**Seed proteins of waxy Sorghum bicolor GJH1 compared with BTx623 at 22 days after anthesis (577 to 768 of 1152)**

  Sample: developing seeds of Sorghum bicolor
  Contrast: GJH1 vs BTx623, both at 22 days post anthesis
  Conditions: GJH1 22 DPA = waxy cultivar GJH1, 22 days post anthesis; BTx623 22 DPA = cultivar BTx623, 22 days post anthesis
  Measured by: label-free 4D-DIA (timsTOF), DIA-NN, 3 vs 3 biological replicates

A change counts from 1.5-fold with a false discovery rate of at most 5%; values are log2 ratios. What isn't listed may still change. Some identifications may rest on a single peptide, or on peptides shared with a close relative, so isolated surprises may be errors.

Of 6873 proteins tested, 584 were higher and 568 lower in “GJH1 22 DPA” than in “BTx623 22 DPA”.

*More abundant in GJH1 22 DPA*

| gene | accession | protein | log2 ratio | same direction in |
| --- | --- | --- | --- | --- |
| SORBI_3007G050000 | C5YHC9 | Tobamovirus multiplication protein 2A | +1.0 | 3/3 |
| SORBI_3009G102300 | A0A1B6P860 | mannosyl-glycoprotein endo-beta-N-acetylglucosaminidase | +1.0 | 3/3 |
| SORBI_3002G084800 | C5XDI9 | Uncharacterized protein | +1.0 | 3/3 |
| SORBI_3001G462500 | C5WTQ4 | Metal transporter Nramp2 | +1.0 | 3/3 |
| SORBI_3004G257300 | C5XZT3 | GPI-anchored protein LLG1-like domain-containing protein | +1.0 | 3/3 |
| SORBI_3010G071900 | A0A1W0VRT6 | Probable cinnamyl alcohol dehydrogenase | +1.0 | 3/3 |
| SORBI_3009G111600 | C5YWU4 | DUF538 family protein | +1.0 | 3/3 |
| SORBI_3001G061900 | C5WY32 | glucan endo-1,3-beta-D-glucosidase | +1.0 | 3/3 |
| SORBI_3010G026925 | A0A1W0VR62 | phosphopyruvate hydratase | +1.0 | 3/3 |
| SORBI_3006G105000 | C5Y9T1 | Aldose 1-epimerase | +1.0 | 3/3 |
| SORBI_3002G375900 | A0A1B6QFK5 | glycerophosphodiester phosphodiesterase | +1.0 | 3/3 |
| SORBI_3002G228200 | A0A1B6QCY7 | Alpha/beta hydrolase fold-3 domain-containing protein | +1.0 | 3/3 |
| SORBI_3002G319500 | C5XA20 | AAA+ ATPase domain-containing protein | +1.0 | 3/3 |
| SORBI_3003G082000 | C5XQS0 | Uncharacterized protein | +1.0 | 3/3 |
| SORBI_3001G200500 | C5WWC8 | HMA domain-containing protein | +1.0 | 3/3 |
| SORBI_3001G019300 | C5WT31 | Dipeptidylpeptidase IV N-terminal domain-containing protein | +1.0 | 3/3 |
| SORBI_3009G009900 | C5YYF5 | Uncharacterized protein | +1.0 | 3/3 |
| SORBI_3001G428500 | C5WQ65 | Uncharacterized protein | +1.0 | 3/3 |
| SORBI_3001G214600 | C5WYB1 | Thioredoxin domain-containing protein | +1.0 | 3/3 |
| SORBI_3005G184300 | C5Y6B8 | serine--tRNA ligase | +1.0 | 3/3 |
| SORBI_3007G039700 | C5YGT0 | Uncharacterized protein | +1.0 | 3/3 |
| SORBI_3004G220400 | C5XXT9 | Phenylalanine ammonia-lyase | +1.0 | 3/3 |
| SORBI_3006G132100 | A0A1Z5RDM9 | chitinase | +1.0 | 3/3 |
| SORBI_3004G167800 | C5XU05 | Pectinesterase inhibitor domain-containing protein | +1.0 | 3/3 |
| SORBI_3003G271100 | A0A1B6Q5L3 | Uncharacterized protein | +1.0 | 3/3 |
| SORBI_3001G089000 | A0A1B6QHZ6 | Beta-glucosidase | +1.0 | 3/3 |
| SORBI_3010G214900 | C5Z783 | 4-coumarate--CoA ligase | +1.0 | 3/3 |
| SORBI_3003G023000 | C5XL49 | RRM domain-containing protein | +1.0 | 3/3 |
| SORBI_3003G055700 | A0A1B6Q1I0 | Pulmonary surfactant-associated protein B | +1.0 | 3/3 |
| SORBI_3003G086300 | A0A1B6Q220 | Uncharacterized protein | +1.0 | 3/3 |
| SORBI_3006G070564 | C5YFW1 | Cell wall invertase | +1.0 | 3/3 |
| SORBI_3010G241100 | C5Z8P0 | Thaumatin-like protein | +1.0 | 3/3 |
| SORBI_3001G372600 | C5WZT4 | Divinyl chlorophyllide a 8-vinyl-reductase, chloroplastic | +1.0 | 3/3 |
| SORBI_3010G233500 | C5Z872 | Cysteine proteinase | +0.9 | 3/3 |
| SORBI_3008G062200 | A0A1B6PBQ9 | 3-methyl-2-oxobutanoate dehydrogenase (2-methylpropanoyl-transferring) | +0.9 | 3/3 |
| SORBI_3001G264300 | C5WNE0 | SHSP domain-containing protein | +0.9 | 3/3 |
| SORBI_3008G132400 | A0A1B6PDF6 | Complex 1 LYR protein domain-containing protein | +0.9 | 3/3 |
| SORBI_3003G256900 | A0A1W0VYX1 | Peptidase A1 domain-containing protein | +0.9 | 3/3 |
| SORBI_3002G333500 | A0A1W0W6M4 | Receptor-like serine/threonine-protein kinase | +0.9 | 3/3 |
| SORBI_3002G186900 | C5XBD4 | phosphopyruvate hydratase | +0.9 | 3/3 |
| SORBI_3006G116000 | C5YAC3 | glycerophosphodiester phosphodiesterase | +0.9 | 3/3 |
| SORBI_3010G184100 | C5Z5L9 | Uncharacterized protein | +0.9 | 3/3 |
| SORBI_3003G227800 | A0A1B6Q4T9 | Cytochrome P450 | +0.9 | 3/3 |
| 12 | Q84YE6 | Obtusifoliol 14-alpha demethylase | +0.9 | 3/3 |
| SORBI_3003G311500 | A0A1B6Q6C4 | DRBM domain-containing protein | +0.9 | 3/3 |
| SORBI_3003G294600 | C5XK29 | Uncharacterized protein | +0.9 | 3/3 |
| SORBI_3008G141700 | C5YQE8 | Heparanase-like protein 1 | +0.9 | 3/3 |
| SORBI_3006G275200 | C5YB04 | CHCH domain-containing protein | +0.9 | 3/3 |
| SORBI_3010G020100 | C5Z399 | glucan endo-1,3-beta-D-glucosidase | +0.9 | 3/3 |
| SORBI_3003G036700 | A0A1B6Q148 | cytokinin dehydrogenase | +0.9 | 3/3 |
| SORBI_3009G034700 | A0A1B6P6G7 | Aspartic proteinase | +0.9 | 3/3 |
| SORBI_3005G102800 | C5Y1W9 | Carboxypeptidase | +0.9 | 3/3 |
| SORBI_3002G315800 | A0A1B6QEG2 | Peptidase C1A papain C-terminal domain-containing protein | +0.9 | 3/3 |
| SORBI_3004G331100 | C5XUH3 | non-specific serine/threonine protein kinase | +0.9 | 3/3 |
| SORBI_3001G502900 | C5WXW8 | Nicotiana lesion-inducing like | +0.9 | 3/3 |
| SORBI_3001G313500 | C5WTL9 | THH1/TOM1/TOM3 domain-containing protein | +0.9 | 3/3 |
| SORBI_3003G088900 | A0A1B6Q248 | Plastocyanin-like domain-containing protein | +0.9 | 3/3 |
| SORBI_3010G231900 | C5Z861 | Phytocyanin domain-containing protein | +0.9 | 3/3 |
| SORBI_3004G007600 | C5XS64 | Glycosyltransferase 61 catalytic domain-containing protein | +0.9 | 3/3 |
| SORBI_3003G351900 | C5XPP1 | FAS1 domain-containing protein | +0.9 | 3/3 |
| SORBI_3006G152000 | C5YCG1 | Uncharacterized protein | +0.9 | 3/3 |
| SORBI_3004G250300 | C5XZC9 | Peptidase A1 domain-containing protein | +0.9 | 3/3 |
| SORBI_3004G247400 | C5XZA3 | EF-hand domain-containing protein | +0.9 | 3/3 |
| SORBI_3010G079100 | C5Z6D9 | LysM domain-containing protein | +0.9 | 3/3 |
| SORBI_3003G247100 | A0A1B6Q541 | Peptidase A1 domain-containing protein | +0.9 | 3/3 |
| SORBI_3009G227201 | A0A1Z5R4W2 | Probable purine permease | +0.9 | 3/3 |
| SORBI_3001G365600 | A0A1B6QN29 | Serine aminopeptidase S33 domain-containing protein | +0.9 | 3/3 |
| SORBI_3001G096900 | A0A1Z5S5E0 | NPH3 domain-containing protein | +0.9 | 3/3 |
| SORBI_3010G005000 | C5Z263 | Pectate lyase superfamily protein domain-containing protein | +0.9 | 3/3 |
| SORBI_3006G277600 | C5YB25 | Peroxidase | +0.9 | 3/3 |
| SORBI_3003G320500 | C5XMB2 | Phytocyanin domain-containing protein | +0.9 | 3/3 |
| CYP73A33 | Q94IP1 | Trans-cinnamate 4-monooxygenase | +0.9 | 3/3 |
| SORBI_3001G100000 | C5WLV9 | Glucose-1-phosphate adenylyltransferase | +0.9 | 3/3 |
| SORBI_3004G241400 | C5XYV9 | Defective in cullin neddylation protein | +0.9 | 3/3 |
| SORBI_3006G242000 | A0A1B6PNL9 | Oryzain alpha chain | +0.9 | 3/3 |
| SORBI_3007G050600 | C5YHD7 | CslF6 | +0.9 | 2/2 |
| SORBI_3004G205100 | C5XX52 | Glyceraldehyde-3-phosphate dehydrogenase | +0.9 | 3/3 |
| SORBI_3003G236800 | C5XF55 | Uncharacterized protein | +0.9 | 3/3 |
| SORBI_3006G013800 | C5YC43 | CBS domain-containing protein | +0.9 | 3/3 |
| SORBI_3008G014300 | C5YQK6 | Mitochondrial glycoprotein | +0.9 | 3/3 |
| SORBI_3008G074300 | C5YTN9 | glutathione transferase | +0.9 | 3/3 |
| SORBI_3005G152000 | A0A1B6PSM5 | nicotianamine aminotransferase | +0.9 | 3/3 |
| SORBI_3003G432700 | C5XIK1 | non-specific serine/threonine protein kinase | +0.9 | 3/3 |
| SORBI_3010G136300 | A0A194YJ10 | Uncharacterized protein | +0.9 | 3/3 |
| SORBI_3001G460100 | C5WTN2 | Heparanase-like protein 1 | +0.9 | 3/3 |
| SORBI_3001G130000 | C5WNY8 | Uncharacterized protein | +0.9 | 3/3 |
| SORBI_3003G425300 | A0A1W0W1E3 | Phytochromobilin synthase | +0.9 | 3/3 |
| SORBI_3003G110200 | C5XFP2 | Enoyl reductase (ER) domain-containing protein | +0.9 | 3/3 |
| SORBI_3001G101900 | A0A1B6QI91 | SCP domain-containing protein | +0.9 | 3/3 |
| SORBI_3001G249500 | A0A1B6QKT4 | Glutathione S-transferase | +0.8 | 3/3 |
| SORBI_3004G092900 | C5XY28 | Aminopeptidase | +0.8 | 3/3 |
| SORBI_3006G127100 | A0A1B6PLP6 | Malate synthase | +0.8 | 3/3 |
| SORBI_3003G381600 | A0A1B6Q7E0 | Clp ATPase C-terminal domain-containing protein | +0.8 | 3/3 |
| SORBI_3004G260800 | A0A194YRR5 | Uncharacterized protein | +0.8 | 3/3 |
| SORBI_3003G237000 | C5XF58 | Molybdate transporter 2 | +0.8 | 2/2 |
| SORBI_3001G202400 | C5WWE9 | Cytochrome b5 heme-binding domain-containing protein | +0.8 | 3/3 |

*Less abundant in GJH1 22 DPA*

| gene | accession | name | log2 ratio | same direction in |
| --- | --- | --- | --- | --- |
| SORBI_3006G172700 | C5YDJ5 | Bifunctional inhibitor/plant lipid transfer protein/seed storage helical domain-containing protein | -1.0 | 3/3 |
| SORBI_3002G152800 | C5X861 | Small ribosomal subunit protein cS22 | -1.0 | 3/3 |
| SORBI_3004G020300 | C5XT25 | Uncharacterized protein | -1.0 | 2/2 |
| SORBI_3002G338100 | C5XBJ0 | Uncharacterized protein | -1.0 | 3/3 |
| SORBI_3008G068850 | A0A1Z5R698 | Uncharacterized protein | -1.0 | 3/3 |
| SORBI_3009G150700 | A0A1B6P8L9 | Zinc-ribbon 15 domain-containing protein | -1.0 | 3/3 |
| SORBI_3005G011300 | C5Y360 | Peroxidase | -1.0 | 3/3 |
| SORBI_3009G053600 | C5Z0M0 | Carboxypeptidase | -1.0 | 3/3 |
| SORBI_3003G035900 | C5XLZ8 | TauD/TfdA-like domain-containing protein | -1.0 | 3/3 |
| SORBI_3003G088400 | C5XQX6 | Bowman-Birk serine protease inhibitors family domain-containing protein | -1.0 | 3/3 |
| SORBI_3002G268200 | C5X5H5 | alpha-L-fucosidase | -1.0 | 3/3 |
| SORBI_3005G195800 | A0A1B6PTJ4 | RRM domain-containing protein | -1.0 | 3/3 |
| SORBI_3003G246400 | C5XFW9 | Ribosomal protein L7/L12 C-terminal domain-containing protein | -1.0 | 3/3 |
| SORBI_3005G191700 | C5Y6G8 | RRM domain-containing protein | -1.0 | 3/3 |
| SORBI_3001G465100 | C5WTS6 | AB hydrolase-1 domain-containing protein | -1.0 | 3/3 |
| SORBI_3003G370000 | C5XR87 | Photosystem II 22 kDa protein, chloroplastic | -1.0 | 3/3 |
| SORBI_3003G115400 | A0A1B6Q2M7 | Replication factor A protein 3 | -1.0 | 3/3 |
| SORBI_3001G402300 | C5WNF2 | RRM domain-containing protein | -1.0 | 3/3 |
| SORBI_3003G373600 | C5XRB9 | glycine hydroxymethyltransferase | -0.9 | 3/3 |
| SORBI_3010G255000 | C5Z998 | Cell wall hydroxyproline-rich glycoprotein | -0.9 | 3/3 |
| SORBI_3004G045400 | C5XVB4 | 60S ribosomal protein L37a | -0.9 | 3/3 |
| SORBI_3004G064000 | C5XWA7 | aldehyde oxygenase (deformylating) | -0.9 | 3/3 |
| SORBI_3010G189700 | C5Z5S4 | Peptidase A1 domain-containing protein | -0.9 | 3/3 |
| SORBI_3006G085300 | C5Y8Q8 | RCC1-like domain-containing protein | -0.9 | 3/3 |
| SORBI_3002G020900 | C5X8P1 | Glycine-rich protein | -0.9 | 3/3 |
| SORBI_3008G169200 | A0A1B6PE65 | Srp40 C-terminal domain-containing protein | -0.9 | 3/3 |
| SORBI_3002G382100 | C5X2J9 | Bifunctional inhibitor/plant lipid transfer protein/seed storage helical domain-containing protein | -0.9 | 3/3 |
| SORBI_3006G181300 | C5YE18 | Tyrosinase copper-binding domain-containing protein | -0.9 | 3/3 |
| SORBI_3009G152700 | A0A1B6P8N4 | Fructose-1,6-bisphosphatase, cytosolic | -0.9 | 3/3 |
| SORBI_3001G461700 | C5WTP7 | methionine--tRNA ligase | -0.9 | 3/3 |
| SORBI_3003G295800 | C5XK39 | Large ribosomal subunit protein uL13c | -0.9 | 3/3 |
| SORBI_3006G000100 | C5YB69 | Aconitate hydratase | -0.9 | 3/3 |
| SORBI_3004G131300 | A0A194YPF1 | mRNA decay factor PAT1 domain-containing protein | -0.9 | 3/3 |
| SORBI_3002G033400 | C5X9I1 | Ferredoxin--NADP reductase, chloroplastic | -0.9 | 3/3 |
| SORBI_3007G116700 | A0A1B6PHC9 | Enoyl reductase (ER) domain-containing protein | -0.9 | 3/3 |
| SORBI_3007G157300 | C5YMB7 | NAD(P)-binding domain-containing protein | -0.9 | 3/3 |
| SORBI_3010G193800 | A0A194YK93 | C3H1-type domain-containing protein | -0.9 | 3/3 |
| SORBI_3007G003100 | A0A1B6PEP9 | Transmembrane protein 18 | -0.9 | 3/3 |
| SORBI_3001G225700 | C5WYX6 | 60S ribosomal protein L23 | -0.9 | 3/3 |
| SORBI_3001G304700 | A0A1B6QM18 | Proline dehydrogenase | -0.9 | 3/3 |
| SORBI_3001G511400 | C5WYY1 | Protein BZR1 homolog | -0.9 | 3/3 |
| SORBI_3010G269600 | A0A194YMT5 | RRM domain-containing protein | -0.9 | 3/3 |
| SORBI_3001G117500 | A0A1B6QIJ7 | H15 domain-containing protein | -0.9 | 3/3 |
| SORBI_3001G315800 | C5WUG1 | Ornithine cyclodeaminase | -0.9 | 3/3 |
| SORBI_3004G093200 | C5XY31 | hydroperoxide dehydratase | -0.9 | 3/3 |
| SORBI_3008G070100 | A0A1B6PC76 | DUF7866 domain-containing protein | -0.9 | 3/3 |
| SORBI_3003G104600 | C5XF10 | NmrA-like domain-containing protein | -0.9 | 3/3 |
| SORBI_3003G138200 | A0A1W0VX97 | Non-haem dioxygenase N-terminal domain-containing protein | -0.9 | 3/3 |
| SORBI_3001G404500 | A0A1B6QNS4 | Gamma-interferon-inducible lysosomal thiol reductase | -0.9 | 3/3 |
| SORBI_3002G413500 | A0A1B6QG75 | F-actin-capping protein subunit alpha | -0.9 | 3/3 |
| SORBI_3001G172800 | C5WT87 | RRM domain-containing protein | -0.9 | 3/3 |
| SORBI_3003G159600 | A0A1B6Q3H1 | J domain-containing protein | -0.9 | 2/2 |
| SORBI_3007G068300 | C5YIC3 | Tyrosinase copper-binding domain-containing protein | -0.9 | 3/3 |
| SORBI_3009G055100 | C5Z0N8 | Peroxidase | -0.9 | 3/3 |
| SORBI_3007G069700 | C5YID2 | RRM domain-containing protein | -0.9 | 3/3 |
| SORBI_3008G053200 | C5YSP7 | Fructose-bisphosphate aldolase | -0.9 | 3/3 |
| SORBI_3005G056400 | C5Y5Q8 | Fructose-bisphosphate aldolase | -0.9 | 3/3 |
| SORBI_3004G235200 | C5XYR1 | ATP synthase delta chain, chloroplastic | -0.9 | 3/3 |
| SORBI_3010G059800 | C5Z5D3 | Fe2OG dioxygenase domain-containing protein | -0.9 | 3/3 |
| SORBI_3010G106900 | C5Z818 | Ketose-bisphosphate aldolase class-II family protein | -0.9 | 3/3 |
| SORBI_3007G212300 | C5YIU6 | RRM domain-containing protein | -0.9 | 3/3 |
| SORBI_3004G147800 | A0A1Z5RMG8 | peptidylprolyl isomerase | -0.9 | 3/3 |
| SORBI_3009G242300 | A0A1Z5R3Y1 | 60S acidic ribosomal protein P2A | -0.9 | 3/3 |
| SORBI_3001G541300 | C5WMU3 | Bifunctional inhibitor/plant lipid transfer protein/seed storage helical domain-containing protein | -0.9 | 3/3 |
| SORBI_3009G173700 | C5YZS5 | Expansin | -0.9 | 3/3 |
| SORBI_3007G173300 | A0A1Z5RAY3 | rhamnogalacturonan endolyase | -0.9 | 3/3 |
| SORBI_3009G168300 | C5YZD8 | DUF1618 domain-containing protein | -0.9 | 3/3 |
| SORBI_3006G257600 | A0A1Z5RFH8 | Ubiquitin carboxyl-terminal hydrolase | -0.9 | 2/2 |
| SORBI_3004G012800 | C5XSB8 | RNA polymerase Rpb4/RPC9 core domain-containing protein | -0.9 | 3/3 |
| SORBI_3003G229400 | A0A1B6Q4T4 | mitogen-activated protein kinase | -0.8 | 3/3 |
| SORBI_3003G372800 | C5XRA9 | DUF668 domain-containing protein | -0.8 | 3/3 |
| SORBI_3009G205600 | C5Z1F2 | Glycosyltransferase | -0.8 | 3/3 |
| SORBI_3003G271800 | A0A1B6Q5L7 | Uncharacterized protein | -0.8 | 3/3 |
| SORBI_3001G404200 | C5WNG9 | Mitochondrial import inner membrane translocase subunit TIM22 | -0.8 | 3/3 |
| SORBI_3006G184900 | C5YE49 | Uncharacterized protein | -0.8 | 3/3 |
| SORBI_3003G427300 | C5XHW8 | Uridine 5'-monophosphate synthase | -0.8 | 3/3 |
| SORBI_3002G370100 | A0A1B6QFI9 | HMA domain-containing protein | -0.8 | 3/3 |
| SORBI_3002G293100 | A0A1B6QE25 | C2H2-type domain-containing protein | -0.8 | 3/3 |
| SORBI_3001G058800 | C5WX88 | Cysteine proteinase | -0.8 | 3/3 |
| SORBI_3006G121400 | A0A1B6PLL7 | Surfeit locus protein 2 | -0.8 | 3/3 |
| SORBI_3003G186700 | C5XN14 | Ubiquitin carboxyl-terminal hydrolase | -0.8 | 3/3 |
| SORBI_3001G012500 | A0A1B6QGT1 | glutathione transferase | -0.8 | 3/3 |
| SORBI_3010G182700 | C5Z5K8 | GTP-binding nuclear protein | -0.8 | 3/3 |
| SORBI_3005G063000 | C5Y669 | Uncharacterized protein | -0.8 | 3/3 |
| SORBI_3004G230200 | C5XYC6 | Glycosyltransferase | -0.8 | 2/2 |
| SORBI_3007G191600 | C5YHQ9 | Ribosomal RNA-processing protein 43 | -0.8 | 3/3 |
| SORBI_3001G177800 | C5WTC9 | Uncharacterized protein | -0.8 | 3/3 |
| SORBI_3004G313100 | C5XTH3 | 1-aminocyclopropane-1-carboxylate oxidase 1 | -0.8 | 3/3 |
| SORBI_3001G039400 | A0A1Z5S482 | 40S ribosomal protein S26 | -0.8 | 3/3 |
| SORBI_3004G309200 | C5XSV0 | Alpha-amylase | -0.8 | 3/3 |
| SORBI_3004G113100 | C5XZ59 | PABS domain-containing protein | -0.8 | 3/3 |
| SORBI_3002G010700 | C5X7B5 | Peroxidase | -0.8 | 3/3 |
| SORBI_3003G338801 | A0A1W0W071 | Expansin | -0.8 | 3/3 |
| SORBI_3002G115000 | C5X4C8 | Uncharacterized protein | -0.8 | 3/3 |
| SORBI_3010G197200 | A0A194YKC9 | Glutaredoxin-dependent peroxiredoxin | -0.8 | 3/3 |
| SORBI_3009G130600 | A0A1B6P8B5 | GDSL esterase/lipase | -0.8 | 3/3 |